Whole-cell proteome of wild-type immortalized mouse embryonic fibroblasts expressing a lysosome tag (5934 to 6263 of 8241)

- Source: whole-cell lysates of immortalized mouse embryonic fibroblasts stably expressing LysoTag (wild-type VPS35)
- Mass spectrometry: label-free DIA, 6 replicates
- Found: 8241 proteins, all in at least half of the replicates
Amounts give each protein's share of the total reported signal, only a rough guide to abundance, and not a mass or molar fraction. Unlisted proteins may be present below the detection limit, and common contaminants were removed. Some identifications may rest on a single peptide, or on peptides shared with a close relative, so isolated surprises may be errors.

| Gene | Protein id | Description | Amount (ppm) |
| --- | --- | --- | --- |
| Ssh3 | Q8K330 | Protein phosphatase Slingshot homolog 3 | 7 |
| Foxp4 | Q9DBY0 | Forkhead box protein P4 | 7 |
| Paox | Q8C0L6 | Peroxisomal N(1)-acetyl-spermine/spermidine oxidase | 7 |
| Bap1 | Q99PU7 | Ubiquitin carboxyl-terminal hydrolase BAP1 | 7 |
| Fanci | Q8K368 | Fanconi anemia group I protein homolog | 7 |
| Ncoa2 | Q61026 | Nuclear receptor coactivator 2 | 6.9 |
| N4bp1 | Q6A037 | NEDD4-binding protein 1 | 6.9 |
| Oard1 | Q8R5F3 | ADP-ribose glycohydrolase OARD1 | 6.9 |
| Hgh1 | Q8C3I8 | Protein HGH1 homolog | 6.9 |
| Bltp2 | Q5SYL3 | Bridge-like lipid transfer protein family member 2 | 6.9 |
| Snx14 | Q8BHY8 | Sorting nexin-14 | 6.9 |
| Lrch4 | Q921G6 | Leucine-rich repeat and calponin homology domain-containing protein 4 | 6.9 |
| Rab11fip2 | G3XA57 | Rab11 family-interacting protein 2 | 6.9 |
| Emilin2 | Q8K482 | EMILIN-2 | 6.9 |
| Nkiras2 | Q9CR56 | NF-kappa-B inhibitor-interacting Ras-like protein 2 | 6.9 |
| Prpf18 | Q8BM39 | Pre-mRNA-splicing factor 18 | 6.9 |
| Ppp1r35 | Q9D8C8 | Protein phosphatase 1 regulatory subunit 35 | 6.9 |
| Tmem104 | Q3TB48 | Transmembrane protein 104 | 6.9 |
| Lipt2 | Q9D009 | Octanoyl-[acyl-carrier-protein]:protein N-octanoyltransferase LIPT2, mitochondrial | 6.9 |
| Snx19 | Q6P4T1 | Sorting nexin-19 | 6.9 |
| Dus2 | Q9D7B1 | tRNA-dihydrouridine(20) synthase [NAD(P)+]-like | 6.9 |
| Sin3b | Q62141 | Paired amphipathic helix protein Sin3b | 6.9 |
| Cln8 | Q9QUK3 | Protein CLN8 | 6.9 |
| Ing2 | Q9ESK4 | Inhibitor of growth protein 2 | 6.9 |
| Ska1 | Q9CPV1 | SKA complex subunit 1 | 6.9 |
| Pyroxd1 | Q3TMV7 | Pyridine nucleotide-disulfide oxidoreductase domain-containing protein 1 | 6.9 |
| Slit3 | Q9WVB4 | Slit homolog 3 protein | 6.9 |
| Mrgprf | Q8VCJ6 | Mas-related G-protein coupled receptor member F | 6.9 |
| Fignl1 | Q8BPY9 | Fidgetin-like protein 1 | 6.9 |
| Tmem185b | Q8R3R5 | Transmembrane protein 185B | 6.9 |
| Casp12 | O08736 | Caspase-12 | 6.9 |
| Jmy | Q9QXM1 | Junction-mediating and -regulatory protein | 6.9 |
| Rasa2 | P58069 | Ras GTPase-activating protein 2 | 6.9 |
| Rictor | Q6QI06 | Rapamycin-insensitive companion of mTOR | 6.8 |
| Abhd17b | Q7M759 | Alpha/beta hydrolase domain-containing protein 17B | 6.8 |
| Il4r | P16382 | Interleukin-4 receptor subunit alpha | 6.8 |
| Pank3 | Q8R2W9 | Pantothenate kinase 3 | 6.8 |
| Nme4 | Q9WV84 | Nucleoside diphosphate kinase, mitochondrial | 6.8 |
| B3gat3 | P58158 | Galactosylgalactosylxylosylprotein 3-beta-glucuronosyltransferase 3 | 6.8 |
| Retreg2 | Q6NS82 | Reticulophagy regulator 2 | 6.8 |
| Arhgap12 | Q8C0D4 | Rho GTPase-activating protein 12 | 6.8 |
| Hoxd11/Hoxa11 | P23813 | Homeobox protein Hox-D11 | 6.8 |
| Glmn | Q8BZM1 | Glomulin | 6.8 |
| Gtpbp8 | Q9CY28 | GTP-binding protein 8 | 6.8 |
| Stx11 | Q9D3G5 | Syntaxin-11 | 6.8 |
| Abcc4 | E9Q236 | ATP-binding cassette sub-family C member 4 | 6.8 |
| Spdl1 | Q923A2 | Protein Spindly | 6.8 |
| Runx1 | Q03347 | Runt-related transcription factor 1 | 6.8 |
| Pdgfd | Q925I7 | Platelet-derived growth factor D | 6.8 |
| Bub1b | Q9Z1S0 | Mitotic checkpoint serine/threonine-protein kinase BUB1 beta | 6.8 |
| Slc20a2 | Q80UP8 | Sodium-dependent phosphate transporter 2 | 6.8 |
| Dnajc24 | Q91ZF0 | DnaJ homolog subfamily C member 24 | 6.8 |
| Fbxo22 | Q78JE5 | F-box only protein 22 | 6.8 |
| Ogn | Q62000 | Mimecan | 6.8 |
| Brap | Q99MP8 | BRCA1-associated protein | 6.8 |
| Fiz1 | Q9WTJ4 | Flt3-interacting zinc finger protein 1 | 6.8 |
| Mthfsd | Q3URQ7 | Methenyltetrahydrofolate synthase domain-containing protein | 6.8 |
| Pi4kb | Q8BKC8 | Phosphatidylinositol 4-kinase beta | 6.8 |
| Prkab2/Prkab1 | Q6PAM0 | 5'-AMP-activated protein kinase subunit beta-2 | 6.8 |
| Nlrx1 | Q3TL44 | NLR family member X1 | 6.8 |
| Mbtps2 | Q8CHX6 | Membrane-bound transcription factor site-2 protease | 6.8 |
| Raet1e/Raet1d | Q9CZQ6 | Retinoic acid early-inducible protein 1-epsilon | 6.8 |
| Dlg5 | E9Q9R9 | Disks large homolog 5 | 6.8 |
| Phlpp1 | Q8CHE4 | PH domain leucine-rich repeat-containing protein phosphatase 1 | 6.8 |
| Pdss2 | Q33DR3 | All trans-polyprenyl-diphosphate synthase PDSS2 | 6.8 |
| Bok | O35425 | Bcl-2-related ovarian killer protein | 6.8 |
| Tfap2a | P34056 | Transcription factor AP-2-alpha | 6.8 |
| Ndrg2 | Q9QYG0 | Protein NDRG2 | 6.8 |
| Pros1 | Q08761 | Vitamin K-dependent protein S | 6.8 |
| Cdkn2c | Q60772 | Cyclin-dependent kinase 4 inhibitor C | 6.7 |
| F13a1 | Q8BH61 | Coagulation factor XIII A chain | 6.7 |
| Zrsr2/Zrsr2-ps1 | Q62377 | U2 small nuclear ribonucleoprotein auxiliary factor 35 kDa subunit-related protein 2 | 6.7 |
| Rnft1 | Q9DCN7 | E3 ubiquitin-protein ligase RNFT1 | 6.7 |
| Nme6 | O88425 | Nucleoside diphosphate kinase 6 | 6.7 |
| Abca7 | Q91V24 | ATP-binding cassette sub-family A member 7 | 6.7 |
| Ibtk | Q6ZPR6 | Inhibitor of Bruton tyrosine kinase | 6.7 |
| Rbl1 | Q64701 | Retinoblastoma-like protein 1 | 6.7 |
| Mtmr1 | Q9Z2C4 | Phosphatidylinositol-3-phosphate phosphatase MTMR1 | 6.7 |
| Bcas3 | Q8CCN5 | BCAS3 microtubule associated cell migration factor | 6.7 |
| Rsrc1 | Q9DBU6 | Serine/Arginine-related protein 53 | 6.7 |
| Lyplal1 | Q3UFF7 | Lysophospholipase-like protein 1 | 6.7 |
| Hsf1 | P38532 | Heat shock factor protein 1 | 6.7 |
| Trim21 | Q62191 | E3 ubiquitin-protein ligase TRIM21 | 6.7 |
| Hdhd5 | Q91WM2 | Haloacid dehalogenase-like hydrolase domain-containing 5 | 6.7 |
| Enpp7/Enpp4 | Q3TIW9 | Ectonucleotide pyrophosphatase/phosphodiesterase family member 7 | 6.7 |
| Triqk | B2B9E1 | Triple QxxK/R motif-containing protein | 6.7 |
| Jmjd1c | Q69ZK6 | Probable JmjC domain-containing histone demethylation protein 2C | 6.7 |
| Pank2/Pank3 | Q7M753 | Pantothenate kinase 2, mitochondrial | 6.7 |
| Chek2 | Q9Z265 | Serine/threonine-protein kinase Chk2 | 6.7 |
| Tmem185a/Tmem185b | A2AF53 | Transmembrane protein 185A | 6.7 |
| Ophn1 | Q99J31 | Oligophrenin-1 | 6.7 |
| Mcur1 | Q9CXD6 | Mitochondrial calcium uniporter regulator 1 | 6.7 |
| Cdan1 | Q8CC12 | Codanin-1 | 6.7 |
| Irf2 | P23906 | Interferon regulatory factor 2 | 6.7 |
| Apba3 | O88888 | Amyloid-beta A4 precursor protein-binding family A member 3 | 6.7 |
| Znf385a | Q8VD12 | Zinc finger protein 385A | 6.7 |
| Manea | Q6NXH2 | Glycoprotein endo-alpha-1,2-mannosidase | 6.7 |
| Lrrc32 | G3XA59 | Transforming growth factor beta activator LRRC32 | 6.7 |
| Mipep | A6H611 | Mitochondrial intermediate peptidase | 6.6 |
| Ccdc77 | Q9CZH8 | Coiled-coil domain-containing protein 77 | 6.6 |
| Prag1 | Q571I4 | Inactive tyrosine-protein kinase PRAG1 | 6.6 |
| Epc2 | Q8C0I4 | Enhancer of polycomb homolog 2 | 6.6 |
| Chic2 | Q9D9G3 | Cysteine-rich hydrophobic domain-containing protein 2 | 6.6 |
| Sdhaf1 | Q3U276 | Succinate dehydrogenase assembly factor 1, mitochondrial | 6.6 |
| Atp9a/Atp9b | O70228 | Probable phospholipid-transporting ATPase IIA | 6.6 |
| Rpap1 | Q80TE0 | RNA polymerase II-associated protein 1 | 6.6 |
| Dnajb14 | Q149L6 | DnaJ homolog subfamily B member 14 | 6.6 |
| Pex6 | Q99LC9 | Peroxisomal ATPase PEX6 | 6.6 |
| Plekhg3 | Q4VAC9 | Pleckstrin homology domain-containing family G member 3 | 6.6 |
| Borcs6 | Q9D6W8 | BLOC-1-related complex subunit 6 | 6.6 |
| Cby1 | Q9D1C2 | Protein chibby homolog 1 | 6.6 |
| Cenpt | Q3TJM4 | Centromere protein T | 6.6 |
| Marchf6 | Q6ZQ89 | E3 ubiquitin-protein ligase MARCHF6 | 6.6 |
| Actr8 | Q8R2S9 | Actin-related protein 8 | 6.6 |
| Fibp | Q9JI19 | Acidic fibroblast growth factor intracellular-binding protein | 6.6 |
| Ctdsp2 | Q8BX07 | Carboxy-terminal domain RNA polymerase II polypeptide A small phosphatase 2 | 6.6 |
| E2f3 | O35261 | Transcription factor E2F3 | 6.6 |
| Nagpa | Q8BJ48 | N-acetylglucosamine-1-phosphodiester alpha-N-acetylglucosaminidase | 6.6 |
| Herpud1 | Q9JJK5 | Homocysteine-responsive endoplasmic reticulum-resident ubiquitin-like domain member 1 protein | 6.6 |
| Cep290 | Q6A078 | Centrosomal protein of 290 kDa | 6.6 |
| Prkg1/Prkg2 | P0C605 | cGMP-dependent protein kinase 1 | 6.5 |
| Polk | Q9QUG2 | DNA polymerase kappa | 6.5 |
| Gemin8 | Q8BHE1 | Gem-associated protein 8 | 6.5 |
| Dgke | Q9R1C6 | Diacylglycerol kinase epsilon | 6.5 |
| Jmjd8 | Q3TA59 | JmjC domain-containing protein 8 | 6.5 |
| Gmeb1 | Q9JL60 | Glucocorticoid modulatory element-binding protein 1 | 6.5 |
| Ppip5k2 | Q6ZQB6 | Inositol hexakisphosphate and diphosphoinositol-pentakisphosphate kinase 2 | 6.5 |
| Anapc16 | Q9CPV2 | Anaphase-promoting complex subunit 16 | 6.5 |
| Tnfsf11 | O35235 | Tumor necrosis factor ligand superfamily member 11 | 6.5 |
| Tsen54 | Q8C2A2 | tRNA-splicing endonuclease subunit Sen54 | 6.5 |
| Plekhg2 | Q6KAU7 | Pleckstrin homology domain-containing family G member 2 | 6.5 |
| Vps37b | Q8R0J7 | Vacuolar protein sorting-associated protein 37B | 6.5 |
| Chmp4c/Chmp4b | Q9D7F7 | Charged multivesicular body protein 4c | 6.5 |
| Parvb | Q9ES46 | Beta-parvin | 6.5 |
| Sumo3 | Q9Z172 | Small ubiquitin-related modifier 3 | 6.5 |
| Rbfa | Q6P3B9 | Putative ribosome-binding factor A, mitochondrial | 6.5 |
| Borcs5 | Q9D920 | BLOC-1-related complex subunit 5 | 6.5 |
| Isyna1 | Q9JHU9 | Inositol-3-phosphate synthase 1 | 6.5 |
| Desi2 | Q9D291 | Deubiquitinase DESI2 | 6.4 |
| Pnpla6 | Q3TRM4 | Patatin-like phospholipase domain-containing protein 6 | 6.4 |
| Tomt | A1Y9I9 | Transmembrane O-methyltransferase homolog | 6.4 |
| Txndc11 | Q8K2W3 | Thioredoxin domain-containing protein 11 | 6.4 |
| Shq1 | Q7TMX5 | Protein SHQ1 homolog | 6.4 |
| Mon1b | Q8BMQ8 | Vacuolar fusion protein MON1 homolog B | 6.4 |
| Slc35b1 | P97858 | Solute carrier family 35 member B1 | 6.4 |
| Trim23 | Q8BGX0 | E3 ubiquitin-protein ligase TRIM23 | 6.4 |
| Lrrc8e/Lrrc8c | Q66JT1 | Volume-regulated anion channel subunit LRRC8E | 6.4 |
| Tlr2 | Q9QUN7 | Toll-like receptor 2 | 6.4 |
| Rcc1l | Q9CYF5 | RCC1-like G exchanging factor-like protein | 6.4 |
| Tmem128 | Q9CZB9 | Transmembrane protein 128 | 6.4 |
| Gtf2h1 | Q9DBA9 | General transcription factor IIH subunit 1 | 6.4 |
| Pafah2 | Q8VDG7 | Platelet-activating factor acetylhydrolase 2, cytoplasmic | 6.4 |
| Megf8 | P60882 | Multiple epidermal growth factor-like domains protein 8 | 6.4 |
| Pfdn1 | Q9CWM4 | Prefoldin subunit 1 | 6.4 |
| Thsd7a | Q69ZU6 | Thrombospondin type-1 domain-containing protein 7A | 6.4 |
| Pcgf2/Bmi1 | P23798 | Polycomb group RING finger protein 2 | 6.4 |
| Mef2d | Q63943 | Myocyte-specific enhancer factor 2D | 6.4 |
| Tvp23b | Q9D8T4 | Golgi apparatus membrane protein TVP23 homolog B | 6.4 |
| Kmt2b | O08550 | Histone-lysine N-methyltransferase 2B | 6.4 |
| Alms1 | Q8K4E0 | Centrosome-associated protein ALMS1 | 6.4 |
| Fgd3 | O88842 | FYVE, RhoGEF and PH domain-containing protein 3 | 6.4 |
| Wdr41 | Q3UDP0 | WD repeat-containing protein 41 | 6.4 |
| Nrbf2 | Q8VCQ3 | Nuclear receptor-binding factor 2 | 6.4 |
| Gltp | Q9JL62 | Glycolipid transfer protein | 6.4 |
| Ciao2a | Q9DCL2 | Cytosolic iron-sulfur assembly component 2A | 6.4 |
| Tmbim1 | Q8BJZ3 | Protein lifeguard 3 | 6.4 |
| Pdcd4 | Q61823 | Programmed cell death protein 4 | 6.4 |
| Prxl2c | Q9D1A0 | Peroxiredoxin-like 2C | 6.4 |
| Pusl1 | A2ADA5 | tRNA pseudouridine synthase-like 1 | 6.4 |
| Ggact | Q923B0 | Gamma-glutamylaminecyclotransferase | 6.4 |
| Scap | Q6GQT6 | Sterol regulatory element-binding protein cleavage-activating protein | 6.4 |
| Dlc1 | Q9R0Z9 | Rho GTPase-activating protein 7 | 6.4 |
| Arhgap22 | Q8BL80 | Rho GTPase-activating protein 22 | 6.4 |
| Slc38a7 | Q8BWH0 | Sodium-coupled neutral amino acid transporter 7 | 6.3 |
| Rnf169 | E9Q7F2 | E3 ubiquitin-protein ligase RNF169 | 6.3 |
| Trim35 | Q8C006 | E3 ubiquitin-protein ligase TRIM35 | 6.3 |
| Pcp4l1 | Q6W8Q3 | Purkinje cell protein 4-like protein 1 | 6.3 |
| Abcb8 | Q9CXJ4 | Mitochondrial potassium channel ATP-binding subunit | 6.3 |
| Hint3 | Q9CPS6 | Adenosine 5'-monophosphoramidase HINT3 | 6.3 |
| Acad10 | Q8K370 | Acyl-CoA dehydrogenase family member 10 | 6.3 |
| Ap4m1 | Q9JKC7 | AP-4 complex subunit mu-1 | 6.3 |
| Lyrm1 | Q9CQB7 | LYR motif-containing protein 1 | 6.3 |
| Sorcs2 | Q9EPR5 | VPS10 domain-containing receptor SorCS2 | 6.3 |
| Stard4 | Q99JV5 | StAR-related lipid transfer protein 4 | 6.3 |
| Eif2ak3 | Q9Z2B5 | Eukaryotic translation initiation factor 2-alpha kinase 3 | 6.3 |
| Kdm4a | Q8BW72 | Lysine-specific demethylase 4A | 6.3 |
| Mex3d/Mex3b | Q3UE17 | RNA-binding protein MEX3D | 6.3 |
| Fam83d | Q9D7I8 | Protein FAM83D | 6.3 |
| Ccdc186 | Q8C9S4 | Coiled-coil domain-containing protein 186 | 6.3 |
| Cacul1 | Q8R0X2 | CDK2-associated and cullin domain-containing protein 1 | 6.3 |
| Meak7 | Q8K0P3 | MTOR-associated protein MEAK7 | 6.3 |
| Pomt2 | Q8BGQ4 | Protein O-mannosyl-transferase 2 | 6.3 |
| Als2 | Q920R0 | Alsin | 6.3 |
| Mt-Cyb | P00158 | Cytochrome b | 6.3 |
| Ugcg | O88693 | Ceramide glucosyltransferase | 6.3 |
| Rchy1 | Q9CR50 | RING finger and CHY zinc finger domain-containing protein 1 | 6.3 |
| Nfia | Q02780 | Nuclear factor 1 A-type | 6.3 |
| Nanp | Q9CPT3 | N-acylneuraminate-9-phosphatase | 6.3 |
| Lyst | P97412 | Lysosomal-trafficking regulator | 6.3 |
| Scai | Q8C8N2 | Protein SCAI | 6.2 |
| Bmpr2 | O35607 | Bone morphogenetic protein receptor type-2 | 6.2 |
| Znf431/Zfp120 | E9QAG8 | Zinc finger protein 431 | 6.2 |
| Dzip1l | Q499E4 | Cilium assembly protein DZIP1L | 6.2 |
| Itprip | Q3TNL8 | Inositol 1,4,5-trisphosphate receptor-interacting protein | 6.2 |
| Helz | Q6DFV5 | Probable helicase with zinc finger domain | 6.2 |
| Aagab | Q8R2R3 | Alpha- and gamma-adaptin-binding protein p34 | 6.2 |
| Elovl7 | Q9D2Y9 | Very long chain fatty acid elongase 7 | 6.2 |
| Rce1 | P57791 | CAAX prenyl protease 2 | 6.2 |
| Smg6 | P61406 | Telomerase-binding protein EST1A | 6.2 |
| Taf7 | Q9R1C0 | Transcription initiation factor TFIID subunit 7 | 6.2 |
| rp9 | P97762 | Retinitis pigmentosa 9 protein homolog | 6.2 |
| Ofd1 | Q80Z25 | Centriole and centriolar satellite protein OFD1 | 6.2 |
| Melk | Q61846 | Maternal embryonic leucine zipper kinase | 6.2 |
| Cox19 | Q8K0C8 | Cytochrome c oxidase assembly protein COX19 | 6.2 |
| Rel | P15307 | Proto-oncogene c-Rel | 6.2 |
| Clspn | Q80YR7 | Claspin | 6.2 |
| Rab43 | Q8CG50 | Ras-related protein Rab-43 | 6.2 |
| Slc25a16 | Q8C0K5 | Solute carrier family 25 member 16 | 6.2 |
| Gpr108 | Q91WD0 | Protein GPR108 | 6.2 |
| Zbtb1 | Q91VL9 | Zinc finger and BTB domain-containing protein 1 | 6.2 |
| Gap43 | P06837 | Neuromodulin | 6.2 |
| Avl9 | Q80U56 | Late secretory pathway protein AVL9 homolog | 6.2 |
| Samd1 | D3YXK1 | Sterile alpha motif domain-containing protein 1 | 6.2 |
| Adgra2 | Q91ZV8 | Adhesion G protein-coupled receptor A2 | 6.1 |
| Pter | Q60866 | N-acetyltaurine hydrolase | 6.1 |
| Ralgapa1 | Q6GYP7 | Ral GTPase-activating protein subunit alpha-1 | 6.1 |
| Sirt4 | Q8R216 | NAD-dependent protein lipoamidase sirtuin-4, mitochondrial | 6.1 |
| Rhobtb3 | Q9CTN4 | Rho-related BTB domain-containing protein 3 | 6.1 |
| Anapc10 | Q8K2H6 | Anaphase-promoting complex subunit 10 | 6.1 |
| Usp30 | Q3UN04 | Ubiquitin carboxyl-terminal hydrolase 30 | 6.1 |
| Tmem222 | Q8BVA2 | Transmembrane protein 222 | 6.1 |
| Tprn | A2AI08 | Taperin | 6.1 |
| Mettl14 | Q3UIK4 | N(6)-adenosine-methyltransferase non-catalytic subunit METTL14 | 6.1 |
| Lin9 | Q8C735 | Protein lin-9 homolog | 6.1 |
| Tmem132a | Q922P8 | Transmembrane protein 132A | 6.1 |
| Ccpg1 | Q640L3 | Cell cycle progression protein 1 | 6.1 |
| Dvl3 | Q61062 | Segment polarity protein dishevelled homolog DVL-3 | 6.1 |
| Rspry1 | Q8BVR6 | RING finger and SPRY domain-containing protein 1 | 6.1 |
| Pop7 | Q9DCH2 | Ribonuclease P protein subunit p20 | 6.1 |
| Nacc2 | Q9DCM7 | Nucleus accumbens-associated protein 2 | 6.1 |
| Prl7c1 | Q9CRB5 | Prolactin-7C1 | 6.1 |
| Ing5 | Q9D8Y8 | Inhibitor of growth protein 5 | 6.1 |
| Tp53rkb | Q99PW4 | EKC/KEOPS complex subunit Tp53rkb | 6.1 |
| Dnlz | Q9D113 | DNL-type zinc finger protein | 6.1 |
| Ppcs | Q8VDG5 | Phosphopantothenate--cysteine ligase | 6.1 |
| Sync | Q9EPM5 | Syncoilin | 6 |
| Cenpe | Q6RT24 | Centromere-associated protein E | 6 |
| Klf5 | Q9Z0Z7 | Krueppel-like factor 5 | 6 |
| Osgepl1 | Q6PEB4 | tRNA N6-adenosine threonylcarbamoyltransferase, mitochondrial | 6 |
| Atp6v1f | Q9D1K2 | V-type proton ATPase subunit F | 6 |
| Klf16 | P58334 | Krueppel-like factor 16 | 6 |
| Atp11b | Q6DFW5 | Phospholipid-transporting ATPase IF | 6 |
| Mars2 | Q499X9 | Methionine--tRNA ligase, mitochondrial | 6 |
| Tatdn1 | Q6P8M1 | Deoxyribonuclease TATDN1 | 6 |
| Lancl3 | Q8CD19 | LanC-like protein 3 | 6 |
| Ap4b1 | Q9WV76 | AP-4 complex subunit beta-1 | 6 |
| Pcif1 | P59114 | mRNA (2'-O-methyladenosine-N(6)-)-methyltransferase | 6 |
| Rmdn2 | Q8BSE0 | Regulator of microtubule dynamics protein 2 | 6 |
| Ttf1 | Q62187 | Transcription termination factor 1 | 6 |
| Dxo | O70348 | Decapping and exoribonuclease protein | 6 |
| Ptpn6 | P29351 | Tyrosine-protein phosphatase non-receptor type 6 | 6 |
| Zscan21 | Q07231 | Zinc finger and SCAN domain-containing protein 21 | 6 |
| H2-T23 | P06339 | H-2 class I histocompatibility antigen, D-37 alpha chain | 6 |
| Gfod2 | Q9CYH5 | Glucose-fructose oxidoreductase domain-containing protein 2 | 5.9 |
| Adgrg6 | Q6F3F9 | Adhesion G-protein coupled receptor G6 | 5.9 |
| Pgpep1 | Q9ESW8 | Pyroglutamyl-peptidase 1 | 5.9 |
| Krcc1 | Q99JT5 | Lysine-rich coiled-coil protein 1 | 5.9 |
| Stard3 | Q61542 | StAR-related lipid transfer protein 3 | 5.9 |
| Ctbs | Q8R242 | Di-N-acetylchitobiase | 5.9 |
| Recql5 | Q8VID5 | ATP-dependent DNA helicase Q5 | 5.9 |
| Mfsd1 | Q9DC37 | Lysosomal dipeptide transporter MFSD1 | 5.9 |
| Phf19 | Q9CXG9 | PHD finger protein 19 | 5.9 |
| Rc3h1 | Q4VGL6 | Roquin-1 | 5.9 |
| Sema3e | P70275 | Semaphorin-3E | 5.9 |
| Tnk2 | O54967 | Activated CDC42 kinase 1 | 5.9 |
| Znf768 | Q8R0T2 | Zinc finger protein 768 | 5.9 |
| Sh2d1b | O35324 | SH2 domain-containing protein 1B | 5.9 |
| Lrrk2 | Q5S006 | Leucine-rich repeat serine/threonine-protein kinase 2 | 5.9 |
| Cxcl12 | P40224 | Stromal cell-derived factor 1 | 5.9 |
| Ift74 | Q8BKE9 | Intraflagellar transport protein 74 homolog | 5.9 |
| Atp1a4 | Q9WV27 | Sodium/potassium-transporting ATPase subunit alpha-4 | 5.9 |
| Slc39a1 | Q9QZ03 | Zinc transporter ZIP1 | 5.9 |
| Aplf | Q9D842 | Aprataxin and PNK-like factor | 5.9 |
| Gpatch1 | Q9DBM1 | G patch domain-containing protein 1 | 5.9 |
| Kif3b | Q61771 | Kinesin-like protein KIF3B | 5.9 |
| Znf865 | Q3U3I9 | Zinc finger protein 865 | 5.9 |
| Kat6a | Q8BZ21 | Histone acetyltransferase KAT6A | 5.9 |
| Rac2 | Q05144 | Ras-related C3 botulinum toxin substrate 2 | 5.9 |
| Kdm6a/Uty | O70546 | Lysine-specific demethylase 6A | 5.9 |
| Tmem186 | Q9CR76 | Transmembrane protein 186 | 5.9 |
| Zmat3 | O54836 | Zinc finger matrin-type protein 3 | 5.9 |
| Tlcd3a | Q5ND56 | TLC domain-containing protein 3A | 5.9 |
| Phf20l1 | Q8CCJ9 | PHD finger protein 20-like protein 1 | 5.8 |
| Atf7 | Q8R0S1 | Cyclic AMP-dependent transcription factor ATF-7 | 5.8 |
| Gemin6 | Q9CX53 | Gem-associated protein 6 | 5.8 |
| Vill | Q91YD6 | Villin-like protein | 5.8 |
| Tsr3 | Q5HZH2 | 18S rRNA aminocarboxypropyltransferase | 5.8 |
| Gba2 | Q69ZF3 | Non-lysosomal glucosylceramidase | 5.8 |
| Ube2d1 | P61080 | Ubiquitin-conjugating enzyme E2 D1 | 5.8 |
| Atf2 | P16951 | Cyclic AMP-dependent transcription factor ATF-2 | 5.8 |
| Med30 | Q9CQI9 | Mediator of RNA polymerase II transcription subunit 30 | 5.8 |
| Nedd9/Bcar1 | O35177 | Enhancer of filamentation 1 | 5.8 |
| Klhl42 | Q8BFQ9 | Kelch-like protein 42 | 5.8 |
| Selenok | Q9JLJ1 | Selenoprotein K | 5.8 |
| Vps8 | Q0P5W1 | Vacuolar protein sorting-associated protein 8 homolog | 5.8 |
| Ino80b | Q99PT3 | INO80 complex subunit B | 5.8 |
| Rmi1 | Q9D4G9 | RecQ-mediated genome instability protein 1 | 5.8 |
| Mapk12 | O08911 | Mitogen-activated protein kinase 12 | 5.8 |
| Esco2 | Q8CIB9 | N-acetyltransferase ESCO2 | 5.8 |
| Mtg1 | Q8R2R6 | Mitochondrial ribosome-associated GTPase 1 | 5.8 |
| Limch1 | Q3UH68 | LIM and calponin homology domains-containing protein 1 | 5.8 |
| Gfod1 | Q3UHD2 | Glucose-fructose oxidoreductase domain-containing protein 1 | 5.8 |
| Rabgap1l | A6H6A9 | Rab GTPase-activating protein 1-like | 5.8 |
| Orc5 | Q9WUV0 | Origin recognition complex subunit 5 | 5.8 |
| Ndfip1 | Q8R0W6 | NEDD4 family-interacting protein 1 | 5.8 |
| Flcn | Q8QZS3 | Folliculin | 5.8 |
| Grb14 | Q9JLM9 | Growth factor receptor-bound protein 14 | 5.8 |
| Rbis | Q0VG62 | Ribosomal biogenesis factor | 5.8 |
| Znf800 | Q0VEE6 | Zinc finger protein 800 | 5.8 |
| Vcpkmt | Q8C436 | Protein N-lysine methyltransferase METTL21D | 5.8 |
| Speg | Q62407 | Striated muscle-specific serine/threonine-protein kinase | 5.7 |
| Strada | Q3UUJ4 | STE20-related kinase adapter protein alpha | 5.7 |
| Cnnm4 | Q69ZF7 | Metal transporter CNNM4 | 5.7 |
| Rpusd2 | Q149F1 | Pseudouridylate synthase RPUSD2 | 5.7 |
| Cfap410 | Q8C6G1 | Cilia- and flagella-associated protein 410 | 5.7 |
| Scel | Q9EQG3 | Sciellin | 5.7 |
| Ercc1 | P07903 | DNA excision repair protein ERCC-1 | 5.7 |
| Prr11 | Q8BHE0 | Proline-rich protein 11 | 5.7 |
| Cd80 | Q00609 | T-lymphocyte activation antigen CD80 | 5.7 |
| Acyp2 | P56375 | Acylphosphatase-2 | 5.7 |